Protein abundance in the cytosolic fraction of human MDA-MB-231 breast cancer cells on transwell filters (rows 1–233 of 4209)

Human MDA-MB-231 triple-negative breast cancer cells were grown on collagen-coated transwell filters with 3 µm pores. The pores were left either closed or open, and open pores let the cells extend actin-rich protrusions through the filter. Cells pre-labelled with light SILAC amino acids were pulsed for 4 hours with medium or heavy labels, and the two lysates were mixed before serial solubilization into cytosol, membrane and nuclear fractions. Here, abundance in the cytosolic fraction is estimated by iBAQ and combines pre-existing and newly made protein from both conditions.

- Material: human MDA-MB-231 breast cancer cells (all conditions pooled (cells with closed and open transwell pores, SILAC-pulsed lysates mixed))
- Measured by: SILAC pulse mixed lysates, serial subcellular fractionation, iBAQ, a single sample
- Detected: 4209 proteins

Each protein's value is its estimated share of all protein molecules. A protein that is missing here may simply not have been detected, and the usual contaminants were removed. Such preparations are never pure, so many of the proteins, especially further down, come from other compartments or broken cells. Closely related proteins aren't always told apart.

| Gene | Description | Share (%) | Known location |
| --- | --- | --- | --- |
| S100A6 | Protein S100-A6 | 6 | nucleus and cytoplasm |
| ACTB | Actin, cytoplasmic 1 | 5.8 | cytoplasm and cytoskeleton |
| ENO1 | Alpha-enolase | 2.8 | cytoplasm and cell membrane |
| TUBA1B | Tubulin alpha-1B chain | 1.9 | cytoplasm and cytoskeleton |
| EEF1A1/EEF1A1P5 | Elongation factor 1-alpha 1 | 1.8 | cytoplasm and nucleus |
| ANXA2/ANXA2P2 | Annexin A2 | 1.7 | secreted and extracellular space |
| H4C1 | Histone H4 | 1.7 | nucleus and chromosome |
| PKM | Pyruvate kinase PKM | 1.4 | cytoplasm and nucleus |
| LDHA | L-lactate dehydrogenase A chain | 1.4 | cytoplasm |
| PPIA | Peptidyl-prolyl cis-trans isomerase A | 1.4 | cytoplasm and secreted |
| GAPDH | Glyceraldehyde-3-phosphate dehydrogenase | 1.4 | cytoplasm and cytosol |
| TUBB | Tubulin beta chain | 1.4 | cytoplasm and cytoskeleton |
| PTMA | Prothymosin alpha | 1.3 | nucleus |
| HSP90AB1 | Heat shock protein HSP 90-beta | 1.3 | cytoplasm and melanosome |
| CFL1 | Cofilin-1 | 1.2 | nucleus and cytoplasm |
| YWHAZ | 14-3-3 protein zeta/delta | 1.1 | cytoplasm and melanosome |
| TPI1 | Triosephosphate isomerase | 0.91 | cytoplasm |
| CLIC1 | Chloride intracellular channel protein 1 | 0.89 | nucleus and cytoplasm |
| CALM2 | Calmodulin | 0.88 |  |
| ALDOA | Fructose-bisphosphate aldolase A | 0.86 | cytoplasm and myofibril |
| YWHAE | 14-3-3 protein epsilon | 0.84 | nucleus and cytoplasm |
| H2BC9/H2BC18 | Histone H2B type 1-H | 0.83 | nucleus and chromosome |
| ANXA1 | Annexin A1 | 0.78 | nucleus and cytoplasm |
| ANXA5 | Annexin A5 | 0.77 |  |
| PFN1 | Profilin-1 | 0.76 | cytoplasm and cytoskeleton |
| S100A11 | Protein S100-A11 | 0.76 | cytoplasm and nucleus |
| ARHGDIA | Rho GDP-dissociation inhibitor 1 | 0.73 | cytoplasm |
| PGK1 | Phosphoglycerate kinase 1 | 0.71 | cytoplasm and cytosol |
| PRDX1 | Peroxiredoxin-1 | 0.66 | cytoplasm and melanosome |
| HSPA8 | Heat shock cognate 71 kDa protein | 0.62 | cytoplasm and melanosome |
| EIF5A/EIF5AL1 | Eukaryotic translation initiation factor 5A-1 | 0.57 | cytoplasm and nucleus |
| VIM | Vimentin | 0.55 | cytoplasm and cytoskeleton |
| H3C15 | Histone H3.2 | 0.55 | nucleus and chromosome |
| RPS27A | Ubiquitin-ribosomal protein eS31 fusion protein | 0.54 | cytoplasm and nucleus |
| FKBP1A | Peptidyl-prolyl cis-trans isomerase FKBP1A | 0.49 | cytoplasm and cytosol |
| MIF | Macrophage migration inhibitory factor | 0.46 | secreted and cytoplasm |
| H2AC14/H2AC12/H2AJ/… | Histone H2A type 1-J | 0.46 | nucleus and chromosome |
| RPLP2 | Large ribosomal subunit protein P2 | 0.46 |  |
| S100A4 | Protein S100-A4 | 0.43 | secreted and nucleus |
| TXN | Thioredoxin | 0.43 | nucleus and cytoplasm |
| ACTA1/ACTC1/ACTG2/… | Actin, alpha skeletal muscle | 0.42 | cytoplasm and cytoskeleton |
| TPM3 | Tropomyosin alpha-3 chain | 0.4 | cytoplasm and cytoskeleton |
| PGAM1 | Phosphoglycerate mutase 1 | 0.39 |  |
| ACTN4 | Alpha-actinin-4 | 0.37 | nucleus and cytoplasm |
| RPS14 | Small ribosomal subunit protein uS11 | 0.36 | cytoplasm and nucleus |
| HSP90AA1 | Heat shock protein HSP 90-alpha | 0.36 | nucleus and cytoplasm |
| LDHB | L-lactate dehydrogenase B chain | 0.35 | cytoplasm and mitochondrion |
| LGALS1 | Galectin-1 | 0.34 | secreted and extracellular space |
| TBCA | Tubulin-specific chaperone A | 0.31 | cytoplasm and cytoskeleton |
| RPS28 | Small ribosomal subunit protein eS28 | 0.31 | cytoplasm and cytosol |
| TUBB4B | Tubulin beta-4B chain | 0.3 | cytoplasm and cytoskeleton |
| PEBP1 | Phosphatidylethanolamine-binding protein 1 | 0.3 | cytoplasm |
| RPS8 | Small ribosomal subunit protein eS8 | 0.3 | cytoplasm and membrane |
| TKT | Transketolase | 0.29 |  |
| HSPB1 | Heat shock protein beta-1 | 0.29 | cytoplasm and nucleus |
| PRDX6 | Peroxiredoxin-6 | 0.29 | cytoplasm and lysosome |
| RAN | GTP-binding nuclear protein Ran | 0.29 | nucleus and cytoplasm |
| RPS20 | Small ribosomal subunit protein uS10 | 0.29 | cytoplasm |
| NPM1 | Nucleophosmin | 0.29 | nucleus and nucleolus |
| RPS25 | Small ribosomal subunit protein eS25 | 0.28 | cytoplasm |
| YWHAQ | 14-3-3 protein theta | 0.28 | cytoplasm |
| STMN1 | Stathmin | 0.28 | cytoplasm and cytoskeleton |
| MSN | Moesin | 0.28 | cell membrane and cytoplasm |
| EEF2 | Elongation factor 2 | 0.28 | cytoplasm and nucleus |
| SFN | 14-3-3 protein sigma | 0.27 | cytoplasm and nucleus |
| YWHAB | 14-3-3 protein beta/alpha | 0.27 | cytoplasm and melanosome |
| MYL12A/MYL12B | Myosin regulatory light chain 12A | 0.26 |  |
| TMSB4X | Thymosin beta-4 | 0.26 | cytoplasm and cytoskeleton |
| ANXA3 | Annexin A3 | 0.25 |  |
| TPM4 | Tropomyosin alpha-4 chain | 0.25 | cytoplasm and cytoskeleton |
| SET | Protein SET | 0.24 | cytoplasm and cytosol |
| SUMO2 | Small ubiquitin-related modifier 2 | 0.23 | nucleus and pml body |
| TGM2 | Protein-glutamine gamma-glutamyltransferase 2 | 0.23 | cytoplasm and cytosol |
| MYH9 | Myosin-9 | 0.23 | cytoplasm and cytoskeleton |
| GSTP1 | Glutathione S-transferase P | 0.22 | cytoplasm and mitochondrion |
| TAGLN2 | Transgelin-2 | 0.22 |  |
| MYL6 | Myosin light polypeptide 6 | 0.21 |  |
| LASP1 | LIM and SH3 domain protein 1 | 0.21 | cytoplasm and cell cortex |
| WDR1 | WD repeat-containing protein 1 | 0.2 | cytoplasm and cytoskeleton |
| RPL18 | Large ribosomal subunit protein eL18 | 0.2 | cytoplasm and cytosol |
| RPLP1 | Large ribosomal subunit protein P1 | 0.2 |  |
| RPSA | Small ribosomal subunit protein uS2 | 0.19 | cell membrane and cytoplasm |
| RPS3 | Small ribosomal subunit protein uS3 | 0.19 | cytoplasm and nucleus |
| FLNA | Filamin-A | 0.19 | cytoplasm and cell cortex |
| RPS18 | Small ribosomal subunit protein uS13 | 0.19 | cytoplasm |
| ANXA6 | Annexin A6 | 0.19 | cytoplasm and melanosome |
| RPS26/RPS26P11 | Small ribosomal subunit protein eS26 | 0.19 | cytoplasm and cytosol |
| RPS9 | Small ribosomal subunit protein uS4 | 0.19 | cytoplasm and nucleus |
| EEF1G | Elongation factor 1-gamma | 0.18 |  |
| NAP1L1 | Nucleosome assembly protein 1-like 1 | 0.18 | nucleus and melanosome |
| SH3BGRL3 | SH3 domain-binding glutamic acid-rich-like protein 3 | 0.18 | cytoplasm and cytosol |
| RPL7 | Large ribosomal subunit protein uL30 | 0.18 | cytoplasm |
| PARK7 | Parkinson disease protein 7 | 0.17 | cell membrane and cytoplasm |
| GSTO1 | Glutathione S-transferase omega-1 | 0.17 | cytoplasm and cytosol |
| CAPG | Macrophage-capping protein | 0.17 | nucleus and cytoplasm |
| NME2 | Nucleoside diphosphate kinase B | 0.16 | cytoplasm and cell projection |
| EEF1D | Elongation factor 1-delta | 0.16 | nucleus |
| EIF4A1 | Eukaryotic initiation factor 4A-I | 0.16 | cytoplasm and perinuclear region |
| FLNB | Filamin-B | 0.16 | cytoplasm and cell cortex |
| PRDX2 | Peroxiredoxin-2 | 0.16 | cytoplasm |
| RPS3A | Small ribosomal subunit protein eS1 | 0.16 | cytoplasm and nucleus |
| COTL1 | Coactosin-like protein | 0.15 | cytoplasm and cytoskeleton |
| NACA | Nascent polypeptide-associated complex subunit alpha | 0.15 | cytoplasm and nucleus |
| CAP1 | Adenylyl cyclase-associated protein 1 | 0.15 | cell membrane |
| S100A10 | Protein S100-A10 | 0.15 |  |
| RANBP1 | Ran-specific GTPase-activating protein | 0.15 |  |
| GDI2 | Rab GDP dissociation inhibitor beta | 0.15 | cytoplasm and membrane |
| MDH1 | Malate dehydrogenase, cytoplasmic | 0.15 | cytoplasm and cytosol |
| RPS12 | Small ribosomal subunit protein eS12 | 0.15 | cytoplasm and nucleus |
| RPL27 | Large ribosomal subunit protein eL27 | 0.15 | cytoplasm and cytosol |
| S100A2 | Protein S100-A2 | 0.15 |  |
| MARCKS | Myristoylated alanine-rich C-kinase substrate | 0.14 | cell membrane and cytoplasm |
| RPS5 | Small ribosomal subunit protein uS7 | 0.14 | cytoplasm and nucleus |
| ANP32A | Acidic leucine-rich nuclear phosphoprotein 32 family member A | 0.14 | nucleus and cytoplasm |
| RPS27 | Small ribosomal subunit protein eS27 | 0.14 | cytoplasm and nucleus |
| VCP | Transitional endoplasmic reticulum ATPase | 0.14 | cytoplasm and cytosol |
| NAMPT | Nicotinamide phosphoribosyltransferase | 0.14 | nucleus and cytoplasm |
| RPS6 | Small ribosomal subunit protein eS6 | 0.14 | cytoplasm and nucleus |
| RPS11 | Small ribosomal subunit protein uS17 | 0.14 | cytoplasm and nucleus |
| EEF1B2 | Elongation factor 1-beta | 0.14 |  |
| HSPA5 | Endoplasmic reticulum chaperone BiP | 0.13 | endoplasmic reticulum and melanosome |
| RPLP0/RPLP0P6 | Large ribosomal subunit protein uL10 | 0.13 | nucleus and cytoplasm |
| ARF1/ARF3 | ADP-ribosylation factor 1 | 0.13 | Golgi and synapse |
| EIF6 | Eukaryotic translation initiation factor 6 | 0.13 | cytoplasm and nucleus |
| RPS19 | Small ribosomal subunit protein eS19 | 0.13 | cytoplasm and nucleus |
| RPL23A | Large ribosomal subunit protein uL23 | 0.13 | cytoplasm and nucleus |
| RPL35 | Large ribosomal subunit protein uL29 | 0.13 | cytoplasm |
| TALDO1 | Transaldolase | 0.13 | nucleus and cytoplasm |
| PCNA | Proliferating cell nuclear antigen | 0.13 | nucleus |
| DSTN | Destrin | 0.13 |  |
| CDC42 | Cell division control protein 42 homolog | 0.13 | cell membrane and cytoplasm |
| RPL12 | Large ribosomal subunit protein uL11 | 0.13 | cytoplasm |
| RACK1 | Small ribosomal subunit protein RACK1 | 0.13 | cell membrane and cytoplasm |
| ACTN1 | Alpha-actinin-1 | 0.13 | cytoplasm and cytoskeleton |
| HSPA1A | Heat shock 70 kDa protein 1A | 0.13 |  |
| GLO1 | Lactoylglutathione lyase | 0.13 |  |
| HMGB1/HMGB1P1 | High mobility group protein B1 | 0.12 | nucleus and chromosome |
| RPL13 | Large ribosomal subunit protein eL13 | 0.12 | cytoplasm |
| RPL30 | Large ribosomal subunit protein eL30 | 0.12 | cytoplasm |
| RPS13 | Small ribosomal subunit protein uS15 | 0.12 | cytoplasm and nucleus |
| RPL17 | Large ribosomal subunit protein uL22 | 0.12 | cytoplasm |
| CAPZA1 | F-actin-capping protein subunit alpha-1 | 0.11 | cytoplasm and cytoskeleton |
| RPL31 | Large ribosomal subunit protein eL31 | 0.11 | cytoplasm |
| GPI | Glucose-6-phosphate isomerase | 0.11 | cytoplasm and secreted |
| TPT1 | Translationally-controlled tumor protein | 0.11 | cytoplasm |
| AHCY | Adenosylhomocysteinase | 0.11 | cytoplasm and melanosome |
| HINT1 | Adenosine 5'-monophosphoramidase HINT1 | 0.11 | cytoplasm and nucleus |
| PSMA5 | Proteasome subunit alpha type-5 | 0.11 | cytoplasm and nucleus |
| UBA1 | Ubiquitin-like modifier-activating enzyme 1 | 0.11 | cytoplasm and mitochondrion |
| RPS2 | Small ribosomal subunit protein uS5 | 0.11 | cytoplasm and nucleus |
| RPL7A | Large ribosomal subunit protein eL8 | 0.1 | cytoplasm |
| RPL36 | Large ribosomal subunit protein eL36 | 0.1 | cytoplasm and cytosol |
| KRT18 | Keratin, type I cytoskeletal 18 | 0.1 | nucleus and cytoplasm |
| H1-4/H1-3 | Histone H1.4 | 0.1 | nucleus and chromosome |
| RPS4X | Small ribosomal subunit protein eS4, X isoform | 0.1 | cytoplasm and nucleus |
| CLTA | Clathrin light chain A | 0.1 | cytoplasmic vesicle membrane and membrane |
| KRT8 | Keratin, type II cytoskeletal 8 | 0.1 | cytoplasm and nucleus |
| YWHAG | 14-3-3 protein gamma | 0.1 | cytoplasm and cytosol |
| S100A13 | Protein S100-A13 | 0.1 | cytoplasm and secreted |
| RNH1 | Ribonuclease inhibitor | 0.099 | cytoplasm and nucleus |
| RPL22 | Large ribosomal subunit protein eL22 | 0.098 | cytoplasm |
| RPS16 | Small ribosomal subunit protein uS9 | 0.097 | cytoplasm and nucleus |
| PSMA6 | Proteasome subunit alpha type-6 | 0.096 | cytoplasm and nucleus |
| CLTC | Clathrin heavy chain 1 | 0.096 | cytoplasmic vesicle membrane and membrane |
| LMNA | Prelamin-A/C | 0.096 | nucleus and nucleoplasm |
| RPL10A | Large ribosomal subunit protein uL1 | 0.095 | cytoplasm |
| CALR | Calreticulin | 0.093 | endoplasmic reticulum and cytoplasm |
| ARF4 | ADP-ribosylation factor 4 | 0.091 | Golgi and membrane |
| RPL5 | Large ribosomal subunit protein uL18 | 0.09 | cytoplasm and nucleus |
| RPL29 | Large ribosomal subunit protein eL29 | 0.09 | cytoplasm |
| PCBP1 | Poly(rC)-binding protein 1 | 0.09 | nucleus and cytoplasm |
| RPL8 | Large ribosomal subunit protein uL2 | 0.089 | cytoplasm |
| YBX1 | Y-box-binding protein 1 | 0.088 | cytoplasm and nucleus |
| PTGES3 | Prostaglandin E synthase 3 | 0.087 | cytoplasm |
| PEA15 | Astrocytic phosphoprotein PEA-15 | 0.087 | cytoplasm |
| ARPC4 | Actin-related protein 2/3 complex subunit 4 | 0.087 | cytoplasm and cytoskeleton |
| KPNB1 | Importin subunit beta-1 | 0.086 | cytoplasm and nucleus |
| DPYSL2 | Dihydropyrimidinase-related protein 2 | 0.085 | cytoplasm and cytosol |
| PSMA7 | Proteasome subunit alpha type-7 | 0.085 | cytoplasm and nucleus |
| RPL13A | Large ribosomal subunit protein uL13 | 0.085 | cytoplasm |
| RHOA | Transforming protein RhoA | 0.085 | cell membrane and cytoplasm |
| PLIN3 | Perilipin-3 | 0.084 | lipid droplet and endosome membrane |
| RPS7 | Small ribosomal subunit protein eS7 | 0.083 | cytoplasm and cytoskeleton |
| RAC2 | Ras-related C3 botulinum toxin substrate 2 | 0.083 | cytoplasm |
| HNRNPA1 | Heterogeneous nuclear ribonucleoprotein A1 | 0.083 | nucleus and cytoplasm |
| PPA1 | Inorganic pyrophosphatase | 0.083 | cytoplasm |
| CAPNS1 | Calpain small subunit 1 | 0.081 | cytoplasm and cell membrane |
| PFKP | ATP-dependent 6-phosphofructokinase, platelet type | 0.081 | cytoplasm |
| PAICS | Bifunctional phosphoribosylaminoimidazole carboxylase/phosphoribosylaminoimidazole succinocarboxamide synthetase | 0.08 |  |
| PPP2R1A | Serine/threonine-protein phosphatase 2A 65 kDa regulatory subunit A alpha isoform | 0.08 | cytoplasm and nucleus |
| CLIC4 | Chloride intracellular channel protein 4 | 0.079 | cytoplasm and cytoskeleton |
| SUB1 | Activated RNA polymerase II transcriptional coactivator p15 | 0.079 | nucleus |
| HNRNPK | Heterogeneous nuclear ribonucleoprotein K | 0.079 | cytoplasm and nucleus |
| RPL23 | Large ribosomal subunit protein uL14 | 0.078 | cytoplasm |
| PSMA4 | Proteasome subunit alpha type-4 | 0.078 | cytoplasm and nucleus |
| PGD | 6-phosphogluconate dehydrogenase, decarboxylating | 0.078 | cytoplasm |
| RPS17 | Small ribosomal subunit protein eS17 | 0.078 | cytoplasm and nucleus |
| RPL14 | Large ribosomal subunit protein eL14 | 0.077 | cytoplasm |
| GSN | Gelsolin | 0.077 | cytoplasm and cytoskeleton |
| G6PD | Glucose-6-phosphate 1-dehydrogenase | 0.076 | cytoplasm and cytosol |
| RPS15A | Small ribosomal subunit protein uS8 | 0.075 | cytoplasm and nucleus |
| MAPRE1 | Microtubule-associated protein RP/EB family member 1 | 0.075 | cytoplasm and cytoskeleton |
| HMGB2 | High mobility group protein B2 | 0.075 | nucleus and chromosome |
| CSE1L | Exportin-2 | 0.075 | cytoplasm and nucleus |
| PFDN4 | Prefoldin subunit 4 | 0.075 | nucleus and cytoplasm |
| PRDX5 | Peroxiredoxin-5, mitochondrial | 0.075 | mitochondrion and cytoplasm |
| VCL | Vinculin | 0.075 | cell membrane and cell junction |
| STIP1 | Stress-induced-phosphoprotein 1 | 0.075 | cytoplasm and nucleus |
| UBE2V1 | Ubiquitin-conjugating enzyme E2 variant 1 | 0.074 | nucleus |
| SERBP1 | SERPINE1 mRNA-binding protein 1 | 0.074 | cytoplasm and nucleus |
| PSME1 | Proteasome activator complex subunit 1 | 0.074 |  |
| NDRG1 | Protein NDRG1 | 0.074 | cytoplasm and cytosol |
| AKR1B1 | Aldo-keto reductase family 1 member B1 | 0.074 | cytoplasm |
| FABP5 | Fatty acid-binding protein 5 | 0.074 | cytoplasm and nucleus |
| RPL27A | Large ribosomal subunit protein uL15 | 0.074 | cytoplasm |
| FDPS | Farnesyl pyrophosphate synthase | 0.073 | cytoplasm |
| BASP1 | Brain acid soluble protein 1 | 0.073 | cell membrane and cell projection |
| CTSD | Cathepsin D | 0.073 | lysosome and melanosome |
| DARS1 | Aspartate--tRNA ligase, cytoplasmic | 0.073 | cytoplasm and cytosol |
| IMPDH2 | Inosine-5'-monophosphate dehydrogenase 2 | 0.073 | cytoplasm and nucleus |
| TARS1 | Threonine--tRNA ligase 1, cytoplasmic | 0.072 | cytoplasm |
| HMGA1 | High mobility group protein HMG-I/HMG-Y | 0.072 | nucleus and chromosome |
| YWHAH | 14-3-3 protein eta | 0.072 |  |
| CACYBP | Calcyclin-binding protein | 0.071 | nucleus and cytoplasm |
| CAPZB | F-actin-capping protein subunit beta | 0.071 | cytoplasm and cytoskeleton |
| CPNE1 | Copine-1 | 0.07 | nucleus and cytoplasm |
| CBR1 | Carbonyl reductase [NADPH] 1 | 0.07 | cytoplasm |
| PSMB4 | Proteasome subunit beta type-4 | 0.069 | cytoplasm and nucleus |
| PSMB1 | Proteasome subunit beta type-1 | 0.069 | cytoplasm and nucleus |
| PGM1 | Phosphoglucomutase-1 | 0.069 | cytoplasm |
| UBE2N/UBE2NL | Ubiquitin-conjugating enzyme E2 N | 0.069 | nucleus and cytoplasm |
| RPL35A | Large ribosomal subunit protein eL33 | 0.069 | cytoplasm |
| RPL36AL | Ribosomal protein eL42-like | 0.068 | cytoplasm |

Glycolytic enzymes such as ENO1, PKM, LDHA, GAPDH, TPI1, ALDOA and PGK1 rank high, along with actin, tubulin, cofilin, profilin and S100 proteins, as expected for a soluble cytoplasmic extract. Core histones also appear near the top, so some nuclear material carries over into this fraction during serial solubilization.